CELE_Y37D8A.3 Abnormal cell migration protein 18-like fibronectin type I domain-containing protein in Caenorhabditis elegans

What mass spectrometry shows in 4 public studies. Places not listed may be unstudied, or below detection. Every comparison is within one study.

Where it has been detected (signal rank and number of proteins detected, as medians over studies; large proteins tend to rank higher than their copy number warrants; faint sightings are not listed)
whole body: #3300 of 5000 (2 studies, 3200 to 3300)

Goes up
whole adult C. elegans worms; day 5 vs day 1 of adulthood, wild type: 2.4× (n=4)
whole adult C. elegans worms; day 15 vs day 1 of adulthood, wild type: 1.7× (n=4)
whole adult C. elegans worms; daf-2(e1370) vs wild type, both at day 15 of adulthood: 1.7× (n=4)
whole adult Caenorhabditis elegans worms fed E. coli HT115; tif-1A RNAi vs control RNAi at adult day 12: 2.3× (n=5)

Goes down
whole L1 larvae of Caenorhabditis elegans (wild type N2); UV-B (60 mJ/cm2, 6 h) vs mock treatment: 15× (n=5)
whole L1 larvae of Caenorhabditis elegans lin-52(n771) mutants; UV-B (60 mJ/cm2, 6 h) vs mock treatment: 26× (n=5)